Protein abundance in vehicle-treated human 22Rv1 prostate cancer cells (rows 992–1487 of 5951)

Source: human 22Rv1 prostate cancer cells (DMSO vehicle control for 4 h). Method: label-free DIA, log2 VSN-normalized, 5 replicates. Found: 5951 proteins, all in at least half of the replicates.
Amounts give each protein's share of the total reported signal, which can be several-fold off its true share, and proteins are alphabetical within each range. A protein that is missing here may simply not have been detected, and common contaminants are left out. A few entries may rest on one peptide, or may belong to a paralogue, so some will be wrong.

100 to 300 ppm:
  AAAS Aladin
  AARSD1 Alanyl-tRNA editing protein Aarsd1
  AATF Protein AATF
  ABCD3 ATP-binding cassette sub-family D member 3
  ABCF2 ATP-binding cassette sub-family F member 2
  ABHD14B Putative protein-lysine deacylase ABHD14B
  ACOT1 Acyl-coenzyme A thioesterase 1
  ACTR3 Actin-related protein 3
  ADAR Double-stranded RNA-specific adenosine deaminase
  ADH5 Alcohol dehydrogenase class-3
  ADK Adenosine kinase
  AFDN Afadin
  AFG3L2 Mitochondrial inner membrane m-AAA protease component AFG3L2
  AIMP2 Aminoacyl tRNA synthase complex-interacting multifunctional protein 2
  ALDH6A1 Methylmalonate-semialdehyde/malonate-semialdehyde dehydrogenase [acylating], mitochondrial
  ALDOC Fructose-bisphosphate aldolase C
  ALG5 Dolichyl-phosphate beta-glucosyltransferase
  ANXA11 Annexin A11
  AP1B1 AP-1 complex subunit beta-1
  AP1G1 AP-1 complex subunit gamma-1
  AP2A1 AP-2 complex subunit alpha-1
  AP2B1 AP-2 complex subunit beta
  AP2M1 AP-2 complex subunit mu
  APMAP Adipocyte plasma membrane-associated protein
  AR Androgen receptor
  ARL6IP4 ADP-ribosylation factor-like protein 6-interacting protein 4
  ARL6IP5 PRA1 family protein 3
  ARL8B ADP-ribosylation factor-like protein 8B
  ARPC1A Actin-related protein 2/3 complex subunit 1A
  ARPC1B Actin-related protein 2/3 complex subunit 1B
  ARPC2 Actin-related protein 2/3 complex subunit 2
  ARPC5L Actin-related protein 2/3 complex subunit 5-like protein
  ASAH1 Acid ceramidase
  ASPH Aspartyl/asparaginyl beta-hydroxylase
  ATAD2 ATPase family AAA domain-containing protein 2
  ATG3 Ubiquitin-like-conjugating enzyme ATG3
  ATP13A1 Endoplasmic reticulum transmembrane helix translocase
  ATP1B1 Sodium/potassium-transporting ATPase subunit beta-1
  ATP2B1 Plasma membrane calcium-transporting ATPase 1
  ATP5F1D ATP synthase F(1) complex subunit delta, mitochondrial
  ATP5ME ATP synthase F(0) complex subunit e, mitochondrial
  ATP5MJ ATP synthase F(0) complex subunit j, mitochondrial
  ATP6V0A1 V-type proton ATPase 116 kDa subunit a 1
  ATP6V1C1 V-type proton ATPase subunit C 1
  ATP6V1E1 V-type proton ATPase subunit E 1
  ATPAF1 ATP synthase mitochondrial F1 complex assembly factor 1
  ATRIP ATR-interacting protein
  ATXN10 Ataxin-10
  ATXN2L Ataxin-2-like protein
  ATXN7L3B Ataxin-7-like protein 3B
  BAG6 Large proline-rich protein BAG6
  BANF1 Barrier-to-autointegration factor
  BAZ2A Bromodomain adjacent to zinc finger domain protein 2A
  BCCIP BRCA2 and CDKN1A-interacting protein
  BCLAF1 Bcl-2-associated transcription factor 1
  BLVRA Biliverdin reductase A
  BRIX1 Ribosome biogenesis protein BRX1 homolog
  BYSL Bystin
  BZW1 eIF5-mimic protein 2
  C12orf57 Protein C10
  C8orf33 UPF0488 protein C8orf33
  CA12 Carbonic anhydrase 12
  CALD1 Caldesmon
  CAMK2B Calcium/calmodulin-dependent protein kinase type II subunit beta
  CBS Cystathionine beta-synthase
  CBX5 Chromobox protein homolog 5
  CCAR1 Cell division cycle and apoptosis regulator protein 1
  CCDC124 Coiled-coil domain-containing protein 124
  CCDC51 Mitochondrial potassium channel
  CDC73 Parafibromin
  CDH1 Cadherin-1
  CERS2 Ceramide synthase 2
  CFAP20 Cilia- and flagella-associated protein 20
  CHERP Calcium homeostasis endoplasmic reticulum protein
  CHMP2A Charged multivesicular body protein 2a
  CHRAC1 Chromatin accessibility complex protein 1
  CIRBP Cold-inducible RNA-binding protein
  CISD1 CDGSH iron-sulfur domain-containing protein 1
  CKAP5 Cytoskeleton-associated protein 5
  CLIP1 CAP-Gly domain-containing linker protein 1
  CLPB Mitochondrial disaggregase
  CLPX ATP-dependent clpX-like chaperone, mitochondrial
  CMPK1 UMP-CMP kinase
  COASY Bifunctional coenzyme A synthase
  COLGALT1 Procollagen galactosyltransferase 1
  COPB1 Coatomer subunit beta
  COPS3 COP9 signalosome complex subunit 3
  COPS6 COP9 signalosome complex subunit 6
  COPS8 COP9 signalosome complex subunit 8
  COX20 Cytochrome c oxidase assembly protein COX20, mitochondrial
  CPSF6 Cleavage and polyadenylation specificity factor subunit 6
  CPSF7 Cleavage and polyadenylation specificity factor subunit 7
  CREG1 Protein CREG1
  CRKL Crk-like protein
  CSTF2T Cleavage stimulation factor subunit 2 tau variant
  CTAG1A Cancer/testis antigen 1
  CTBP1 C-terminal-binding protein 1
  CTNNB1 Catenin beta-1
  CUL3 Cullin-3
  CUL4A Cullin-4A
  CUTA Protein CutA
  CYB5A Cytochrome b5
  CYB5R1 NADH-cytochrome b5 reductase 1
  CYC1 Cytochrome c1, heme protein, mitochondrial
  DBNL Drebrin-like protein
  DCPS m7GpppX diphosphatase
  DCTN2 Dynactin subunit 2
  DDAH1 N(G),N(G)-dimethylarginine dimethylaminohydrolase 1
  DDAH2 Putative hydrolase DDAH2
  DDI2 Protein DDI1 homolog 2
  DDRGK1 DDRGK domain-containing protein 1
  DDX1 ATP-dependent RNA helicase DDX1
  DDX18 ATP-dependent RNA helicase DDX18
  DDX23 Probable ATP-dependent RNA helicase DDX23
  DDX27 Probable ATP-dependent RNA helicase DDX27
  DDX47 Probable ATP-dependent RNA helicase DDX47
  DDX56 Probable ATP-dependent RNA helicase DDX56
  DECR2 Peroxisomal 2,4-dienoyl-CoA reductase [(3E)-enoyl-CoA-producing]
  DENR Density-regulated protein
  DHX16 Pre-mRNA-splicing factor ATP-dependent RNA helicase DHX16
  DIAPH1 Protein diaphanous homolog 1
  DIP2B Disco-interacting protein 2 homolog B
  DIS3 Exosome complex exonuclease RRP44
  DNAJA2 DnaJ homolog subfamily A member 2
  DNAJB1 DnaJ homolog subfamily B member 1
  DNAJC9 DnaJ homolog subfamily C member 9
  DNMT1 DNA (cytosine-5)-methyltransferase 1
  DNPH1 5-hydroxymethyl-dUMP N-hydrolase
  DPP7 Dipeptidyl peptidase 2
  DPY30 Protein dpy-30 homolog
  DSG2 Desmoglein-2
  DSTN Destrin
  DYNC1LI2 Cytoplasmic dynein 1 light intermediate chain 2
  DYNLL2 Dynein light chain 2, cytoplasmic
  DYNLRB1 Dynein light chain roadblock-type 1
  ECPAS Proteasome adapter and scaffold protein ECM29
  EDC4 Enhancer of mRNA-decapping protein 4
  EEA1 Early endosome antigen 1
  EIF2B4 Translation initiation factor eIF2B subunit delta
  EIF2B5 Translation initiation factor eIF2B subunit epsilon
  EIF3K Eukaryotic translation initiation factor 3 subunit K
  EIF3L Eukaryotic translation initiation factor 3 subunit L
  EIF4E Eukaryotic translation initiation factor 4E
  EIF4G3 Eukaryotic translation initiation factor 4 gamma 3
  EIF4H Eukaryotic translation initiation factor 4H
  EIF5 Eukaryotic translation initiation factor 5
  ELAC2 Zinc phosphodiesterase ELAC protein 2
  EMC3 ER membrane protein complex subunit 3
  EMD Emerin
  ENOPH1 Enolase-phosphatase E1
  EPHB3 Ephrin type-B receptor 3
  EPS8L2 Epidermal growth factor receptor kinase substrate 8-like protein 2
  ERLIN1 Erlin-1
  ERLIN2 Erlin-2
  ESYT2 Extended synaptotagmin-2
  EXOSC2 Exosome complex component RRP4
  EXOSC8 Exosome complex component RRP43
  F11R Junctional adhesion molecule A
  FAM120A Constitutive coactivator of PPAR-gamma-like protein 1
  FKBP10 Peptidyl-prolyl cis-trans isomerase FKBP10
  FMC1 Protein FMC1 homolog
  FMNL1/FMNL2 Formin-like protein 1
  FOLH1 Glutamate carboxypeptidase 2
  FSCN1 Fascin
  FTSJ3 pre-rRNA 2'-O-ribose RNA methyltransferase FTSJ3
  FUBP3 Far upstream element-binding protein 3
  FXR2 RNA-binding protein FXR2
  G3BP2 Ras GTPase-activating protein-binding protein 2
  GABRP Gamma-aminobutyric acid receptor subunit pi
  GAR1 H/ACA ribonucleoprotein complex subunit 1
  GATAD2B Transcriptional repressor p66-beta
  GATD3 Glutamine amidotransferase-like class 1 domain-containing protein 3, mitochondrial
  GGH Gamma-glutamyl hydrolase
  GHITM Growth hormone-inducible transmembrane protein
  GIT1 ARF GTPase-activating protein GIT1
  GLRX5 Glutaredoxin-related protein 5, mitochondrial
  GLS Glutaminase kidney isoform, mitochondrial
  GMFB Glia maturation factor beta
  GNA11 Guanine nucleotide-binding protein subunit alpha-11
  GNL3 Guanine nucleotide-binding protein-like 3
  GNPNAT1 Glucosamine 6-phosphate N-acetyltransferase
  GNS N-acetylglucosamine-6-sulfatase
  GPAA1 GPI-anchor transamidase component GPAA1
  GPD2 Glycerol-3-phosphate dehydrogenase, mitochondrial
  GPHN Gephyrin
  GPKOW G-patch domain and KOW motifs-containing protein
  GRPEL1 GrpE protein homolog 1, mitochondrial
  GRSF1 G-rich sequence factor 1
  GSPT1 Eukaryotic peptide chain release factor GTP-binding subunit ERF3A
  GSPT2 Eukaryotic peptide chain release factor GTP-binding subunit ERF3B
  GSS Glutathione synthetase
  GSTK1 Glutathione S-transferase kappa 1
  GTF2F1 General transcription factor IIF subunit 1
  GTPBP4 GTP-binding protein 4
  GYS1 Glycogen [starch] synthase, muscle
  HAT1 Histone acetyltransferase type B catalytic subunit
  HAX1 HCLS1-associated protein X-1
  HBS1L HBS1-like protein
  HCFC1 Host cell factor 1
  HDAC2 Histone deacetylase 2
  HDHD5 Haloacid dehalogenase-like hydrolase domain-containing 5
  HEATR1 HEAT repeat-containing protein 1
  HELLS Lymphoid-specific helicase
  HGH1 Protein HGH1 homolog
  HK2 Hexokinase-2
  HNRNPUL1 Heterogeneous nuclear ribonucleoprotein U-like protein 1
  HSD17B11 Estradiol 17-beta-dehydrogenase 11
  HSPA2 Heat shock-related 70 kDa protein 2
  HSPBP1 Hsp70-binding protein 1
  HYPK Huntingtin-interacting protein K
  IMP3 U3 small nucleolar ribonucleoprotein protein IMP3
  IMPA1 Inositol monophosphatase 1
  IQGAP1 Ras GTPase-activating-like protein IQGAP1
  IQGAP3 Ras GTPase-activating-like protein IQGAP3
  IQSEC2 IQ motif and SEC7 domain-containing protein 2
  IRGQ Immunity-related GTPase family Q protein
  ISG15 Ubiquitin-like protein ISG15
  ITGB1 Integrin beta-1
  ITPA Inosine triphosphate pyrophosphatase
  ITPR1 Inositol 1,4,5-trisphosphate-gated calcium channel ITPR1
  IVD Isovaleryl-CoA dehydrogenase, mitochondrial
  JPT2 Jupiter microtubule associated homolog 2
  KPNA4 Importin subunit alpha-3
  KRR1 KRR1 small subunit processome component homolog
  KRT19 Keratin, type I cytoskeletal 19
  KRTCAP2 Dolichyl-diphosphooligosaccharide--protein glycosyltransferase subunit KCP2
  KYAT3 Kynurenine--oxoglutarate transaminase 3
  L2HGDH L-2-hydroxyglutarate dehydrogenase, mitochondrial
  LAMP2 Lysosome-associated membrane glycoprotein 2
  LAMTOR5 Ragulator complex protein LAMTOR5
  LANCL1 Glutathione S-transferase LANCL1
  LARS1 Leucine--tRNA ligase, cytoplasmic
  LARS2 Leucine--tRNA ligase, mitochondrial
  LBR Delta(14)-sterol reductase LBR
  LETM1 Mitochondrial proton/calcium exchanger protein
  LIG1 DNA ligase 1
  LIG3 DNA ligase 3
  LRRC47 Leucine-rich repeat-containing protein 47
  LSM2 U6 snRNA-associated Sm-like protein LSm2
  LSM6 U6 snRNA-associated Sm-like protein LSm6
  LYPLA1 Acyl-protein thioesterase 1
  MAD2L1 Mitotic spindle assembly checkpoint protein MAD2A
  MAP1LC3B2/MAP1LC3B Microtubule-associated protein 1 light chain 3 beta 2
  MAP2K1 Dual specificity mitogen-activated protein kinase kinase 1
  MAP7 Ensconsin
  MAPK1IP1L MAPK-interacting and spindle-stabilizing protein-like
  MAT2B Methionine adenosyltransferase 2 subunit beta
  MCTS1 Malignant T-cell-amplified sequence 1
  MGST1 Microsomal glutathione S-transferase 1
  MIEN1 Migration and invasion enhancer 1
  MMP3 Stromelysin-1
  MMUT Methylmalonyl-CoA mutase, mitochondrial
  MOGS Mannosyl-oligosaccharide glucosidase
  MRPL11 Large ribosomal subunit protein uL11m
  MRPL15 Large ribosomal subunit protein uL15m
  MRPL19 Large ribosomal subunit protein bL19m
  MRPL34 Large ribosomal subunit protein bL34m
  MRPL37 Large ribosomal subunit protein mL37
  MRPL38 Large ribosomal subunit protein mL38
  MRPL4 Large ribosomal subunit protein uL4m
  MRPL46 Large ribosomal subunit protein mL46
  MRPL47 Large ribosomal subunit protein uL29m
  MRPS18B Small ribosomal subunit protein mS40
  MRPS26 Small ribosomal subunit protein mS26
  MRPS27 Small ribosomal subunit protein mS27
  MRPS28 Small ribosomal subunit protein bS1m
  MRPS9 Small ribosomal subunit protein uS9m
  MRRF Ribosome-recycling factor, mitochondrial
  MT-CO2 Cytochrome c oxidase subunit 2
  MT-CYB Cytochrome b
  MTFP1 Mitochondrial fission process protein 1
  MTHFD2 Bifunctional methylenetetrahydrofolate dehydrogenase/cyclohydrolase, mitochondrial
  MYEF2 Myelin expression factor 2
  MYH14 Myosin-14
  NAA10 N-alpha-acetyltransferase 10
  NAA50 N-alpha-acetyltransferase 50
  NANS N-acetylneuraminate-9-phosphate synthase
  NAT10 RNA cytidine acetyltransferase
  NCLN BOS complex subunit NCLN
  NCSTN Nicastrin
  NDUFA10 NADH dehydrogenase [ubiquinone] 1 alpha subcomplex subunit 10, mitochondrial
  NDUFA13 NADH dehydrogenase [ubiquinone] 1 alpha subcomplex subunit 13
  NDUFA5 NADH dehydrogenase [ubiquinone] 1 alpha subcomplex subunit 5
  NDUFB6 NADH dehydrogenase [ubiquinone] 1 beta subcomplex subunit 6
  NDUFB9 NADH dehydrogenase [ubiquinone] 1 beta subcomplex subunit 9
  NDUFS8 NADH dehydrogenase [ubiquinone] iron-sulfur protein 8, mitochondrial
  NEDD8 Ubiquitin-like protein NEDD8
  NEK7 Serine/threonine-protein kinase Nek7
  NIPSNAP3A Protein NipSnap homolog 3A
  NIT2 Omega-amidase NIT2
  NME2P1 Putative nucleoside diphosphate kinase
  NME3 Nucleoside diphosphate kinase 3
  NOC2L Nucleolar complex protein 2 homolog
  NOP56 Nucleolar protein 56
  NSDHL Sterol-4-alpha-carboxylate 3-dehydrogenase, decarboxylating
  NT5C 5'(3')-deoxyribonucleotidase, cytosolic type
  NT5C3A Cytosolic 5'-nucleotidase 3A
  NT5DC2 5'-nucleotidase domain-containing protein 2
  NT5DC3 5'-nucleotidase domain-containing protein 3
  NUBP2 Cytosolic Fe-S cluster assembly factor NUBP2
  NUCB2 Nucleobindin-2
  NUMA1 Nuclear mitotic apparatus protein 1
  NUP160 Nuclear pore complex protein Nup160
  NUP205 Nuclear pore complex protein Nup205
  NUP35 Nucleoporin NUP35
  OLA1 Obg-like ATPase 1
  OSBP Oxysterol-binding protein 1
  OSBPL8 Oxysterol-binding protein-related protein 8
  OXCT1 Succinyl-CoA:3-ketoacid coenzyme A transferase 1, mitochondrial
  PACSIN2 Protein kinase C and casein kinase substrate in neurons protein 2
  PAF1 RNA polymerase II-associated factor 1 homolog
  PAK2 Serine/threonine-protein kinase PAK 2
  PC Pyruvate carboxylase, mitochondrial
  PCDHGA12 Protocadherin gamma-A12
  PCMT1 Protein-L-isoaspartate(D-aspartate) O-methyltransferase
  PDCD11 Protein RRP5 homolog
  PDLIM5 PDZ and LIM domain protein 5
  PDS5A Sister chromatid cohesion protein PDS5 homolog A
  PES1 Pescadillo homolog
  PFAS Phosphoribosylformylglycinamidine synthase
  PFDN5 Prefoldin subunit 5
  PGRMC2 Membrane-associated progesterone receptor component 2
  PIGK GPI-anchor transamidase
  PIN1 Peptidyl-prolyl cis-trans isomerase NIMA-interacting 1
  PKP3 Plakophilin-3
  PLAA Phospholipase A-2-activating protein
  POGLUT3 Protein O-glucosyltransferase 3
  POLDIP3 Polymerase delta-interacting protein 3
  POLR2B DNA-directed RNA polymerase II subunit RPB2
  POLR2H DNA-directed RNA polymerases I, II, and III subunit RPABC3
  POLR3K DNA-directed RNA polymerase III subunit RPC10
  POR NADPH--cytochrome P450 reductase
  PPP1R14B Protein phosphatase 1 regulatory subunit 14B
  PPP4C Serine/threonine-protein phosphatase 4 catalytic subunit
  PQBP1 Polyglutamine-binding protein 1
  PRKAR2A cAMP-dependent protein kinase type II-alpha regulatory subunit
  PSMB4 Proteasome subunit beta type-4
  PSMD5 26S proteasome non-ATPase regulatory subunit 5
  PSMD7 26S proteasome non-ATPase regulatory subunit 7
  PSMD8 26S proteasome non-ATPase regulatory subunit 8
  PSME2 Proteasome activator complex subunit 2
  PSMF1 Proteasome inhibitor PI31 subunit
  PTGES2 Prostaglandin E synthase 2
  PTPN11 Tyrosine-protein phosphatase non-receptor type 11
  QTRT1 Queuine tRNA-ribosyltransferase catalytic subunit 1
  RAB10 Ras-related protein Rab-10
  RAB11B Ras-related protein Rab-11B
  RAB4A Ras-related protein Rab-4A
  RAB5C Ras-related protein Rab-5C
  RAD21 Double-strand-break repair protein rad21 homolog
  RANBP2 E3 SUMO-protein ligase RanBP2
  RBM12 RNA-binding protein 12
  RBM4 RNA-binding protein 4
  RDH11 Retinol dehydrogenase 11
  RDH13 Retinol dehydrogenase 13
  RER1 Protein RER1
  RFC5 Replication factor C subunit 5
  RHOC Rho-related GTP-binding protein RhoC
  RNF20 E3 ubiquitin-protein ligase BRE1A
  RPA1 Replication protein A 70 kDa DNA-binding subunit
  RPL28 Large ribosomal subunit protein eL28
  RPL30 Large ribosomal subunit protein eL30
  RPL35 Large ribosomal subunit protein uL29
  RPS17 Small ribosomal subunit protein eS17
  RRS1 Ribosome biogenesis regulatory protein homolog
  RTN3 Reticulon-3
  S100A13 Protein S100-A13
  SAE1 SUMO-activating enzyme subunit 1
  SAFB2 Scaffold attachment factor B2
  SAMM50 Sorting and assembly machinery component 50 homolog
  SAR1A Small COPII coat GTPase SAR1A
  SAR1B Small COPII coat GTPase SAR1B
  SART1 U4/U6.U5 tri-snRNP-associated protein 1
  SBDS Ribosome maturation protein SBDS
  SCRIB Protein scribble homolog
  SDF4 45 kDa calcium-binding protein
  SDHC Succinate dehydrogenase cytochrome b560 subunit, mitochondrial
  SDSL Serine dehydratase-like
  SEC16A Protein transport protein Sec16A
  SEC22B Vesicle-trafficking protein SEC22b
  SEC23IP SEC23-interacting protein
  SEC24C Protein transport protein Sec24C
  SEC61A1 Protein transport protein Sec61 subunit alpha isoform 1
  SEC61G Protein transport protein Sec61 subunit gamma
  SERPINB6 Serpin B6
  SETDB2 Histone-lysine N-methyltransferase SETDB2
  SF3A1 Splicing factor 3A subunit 1
  SH3BGRL Adapter SH3BGRL
  SH3BGRL3 SH3 domain-binding glutamic acid-rich-like protein 3
  SHTN1 Shootin-1
  SLC25A22 Mitochondrial glutamate carrier 1
  SLC35B2 Adenosine 3'-phospho 5'-phosphosulfate transporter 1
  SLIRP SRA stem-loop-interacting RNA-binding protein, mitochondrial
  SLK STE20-like serine/threonine-protein kinase
  SMARCB1 SWI/SNF-related matrix-associated actin-dependent regulator of chromatin subfamily B member 1
  SMC2 Structural maintenance of chromosomes protein 2
  SMC3 Structural maintenance of chromosomes protein 3
  SMC4 Structural maintenance of chromosomes protein 4
  SMCHD1 Structural maintenance of chromosomes flexible hinge domain-containing protein 1
  SMIM20 Small integral membrane protein 20
  SNCG Gamma-synuclein
  SNRNP40 U5 small nuclear ribonucleoprotein 40 kDa protein
  SNRPF Small nuclear ribonucleoprotein F
  SNW1 SNW domain-containing protein 1
  SNX1 Sorting nexin-1
  SNX3 Sorting nexin-3
  SON Protein SON
  SPATA21 Spermatogenesis-associated protein 21
  SPOUT1 28S rRNA (uridine-N(3))-methyltransferase
  SPRYD4 SPRY domain-containing protein 4
  SRI Sorcin
  SRP14 Signal recognition particle 14 kDa protein
  SRP68 Signal recognition particle subunit SRP68
  SRSF5 Serine/arginine-rich splicing factor 5
  SUMO1 Small ubiquitin-related modifier 1
  SUPT6H Transcription elongation factor SPT6
  SURF4 Surfeit locus protein 4
  SYNE1 Nesprin-1
  TBCD Tubulin-specific chaperone D
  TBRG4 FAST kinase domain-containing protein 4
  TCAF1 TRPM8 channel-associated factor 1
  TCERG1 Transcription elongation regulator 1
  TCOF1 Treacle protein
  TEX264 Testis-expressed protein 264
  TFAM Transcription factor A, mitochondrial
  TFB2M Dimethyladenosine transferase 2, mitochondrial
  TFG Protein TFG
  THEM6 Protein THEM6
  THOP1 Thimet oligopeptidase
  TIAL1 Nucleolysin TIAR
  TIMM13 Mitochondrial import inner membrane translocase subunit Tim13
  TIMM44 Mitochondrial import inner membrane translocase subunit TIM44
  TLE3 Transducin-like enhancer protein 3
  TMCO1 Calcium load-activated calcium channel
  TMED4 Transmembrane emp24 domain-containing protein 4
  TMEM160 Transmembrane protein 160
  TMEM33 Transmembrane protein 33
  TMEM43 Transmembrane protein 43
  TMEM97 Sigma intracellular receptor 2
  TMT1A Thiol S-methyltransferase TMT1A
  TMX3 Protein disulfide-isomerase TMX3
  TNKS1BP1 182 kDa tankyrase-1-binding protein
  TNPO2 Transportin-2
  TOMM70 Mitochondrial import receptor subunit TOM70
  TOP2B DNA topoisomerase 2-beta
  TOR1AIP1 Torsin-1A-interacting protein 1
  TPP2 Tripeptidyl-peptidase 2
  TPR Nucleoprotein TPR
  TPT1 Translationally-controlled tumor protein
  TRAPPC3 Trafficking protein particle complex subunit 3
  TRIP13 Pachytene checkpoint protein 2 homolog
  TRMT112 Multifunctional methyltransferase subunit TRM112-like protein
  TSFM Elongation factor Ts, mitochondrial
  TSR1 Pre-rRNA-processing protein TSR1 homolog
  TUBA3C/TUBA3D Tubulin alpha-3C chain
  TWF1 Twinfilin-1
  TXNDC12 Thioredoxin domain-containing protein 12
  TXNRD2 Thioredoxin reductase 2, mitochondrial
  TYMS Thymidylate synthase
  UAP1 UDP-N-acetylhexosamine pyrophosphorylase
  UBA2 SUMO-activating enzyme subunit 2
  UBA5 Ubiquitin-like modifier-activating enzyme 5
  UBA6 Ubiquitin-like modifier-activating enzyme 6
  UBE2A Ubiquitin-conjugating enzyme E2 A
  UBE2V2 Ubiquitin-conjugating enzyme E2 variant 2
  UBQLN1 Ubiquilin-1
  UCK2 Uridine-cytidine kinase 2
  UFC1 Ubiquitin-fold modifier-conjugating enzyme 1
  UFD1 Ubiquitin recognition factor in ER-associated degradation protein 1
  UNC119B Protein unc-119 homolog B
  UNG Uracil-DNA glycosylase
  UPF1 Regulator of nonsense transcripts 1
  UQCC5 Ubiquinol-cytochrome c reductase complex assembly factor 5
  USO1 General vesicular transport factor p115
  VAPB Vesicle-associated membrane protein-associated protein B/C
  VAT1 Synaptic vesicle membrane protein VAT-1 homolog
  VBP1 Prefoldin subunit 3
  VCL Vinculin
  VPS25 Vacuolar protein-sorting-associated protein 25
  VPS4B Vacuolar protein sorting-associated protein 4B
  VTA1 Vacuolar protein sorting-associated protein VTA1 homolog
  WARS1 Tryptophan--tRNA ligase, cytoplasmic
  WBP11 WW domain-binding protein 11
  WDR12 Ribosome biogenesis protein WDR12
  WDR36 WD repeat-containing protein 36
  WDR74 WD repeat-containing protein 74
  XPNPEP1 Xaa-Pro aminopeptidase 1
  XPOT Exportin-T
  YARS2 Tyrosine--tRNA ligase, mitochondrial
  YME1L1 ATP-dependent zinc metalloprotease YME1L1
  YTHDF2 YTH domain-containing family protein 2
  ZBTB10 Zinc finger and BTB domain-containing protein 10
  ZC3H18 Zinc finger CCCH domain-containing protein 18
  ZC3HAV1 Zinc finger CCCH-type antiviral protein 1
  ZMPSTE24 CAAX prenyl protease 1 homolog
  ZNF326 DBIRD complex subunit ZNF326